Actin-modulator (MGAL_10B052904), Mytilus galloprovincialis

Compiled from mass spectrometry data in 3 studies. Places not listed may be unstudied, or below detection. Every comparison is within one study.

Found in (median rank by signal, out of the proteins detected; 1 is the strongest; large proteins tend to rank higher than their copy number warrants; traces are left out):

* hemocytes — #71 of 1100 (1 study)
* oocytes — #220 of 2700 (1 study)
* gill — #260 of 3600 (1 study)